== APZ42_012136 (Proteasome activator complex subunit), Daphnia magna ==

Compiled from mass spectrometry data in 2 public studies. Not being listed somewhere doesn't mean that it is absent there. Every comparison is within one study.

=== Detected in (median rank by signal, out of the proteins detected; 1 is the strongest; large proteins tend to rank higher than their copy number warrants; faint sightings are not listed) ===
- gut	no. 2000 of 5000 (1 study)
- whole organism	no. 1600 of 2300 (1 study)
- whole body	no. 2500 of 4400 (1 study)